## Os12g0564600, Os12g0564600 protein, Oryza sativa [Q0IMK4]

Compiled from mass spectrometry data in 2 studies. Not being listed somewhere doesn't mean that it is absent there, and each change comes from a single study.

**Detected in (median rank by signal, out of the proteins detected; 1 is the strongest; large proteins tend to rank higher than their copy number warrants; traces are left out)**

- cultured cells [rank 420 of 1900 (1 study)]
- seed [rank 2800 of 6000 (1 study)]
- leaf [rank 3500 of 7800 (1 study)]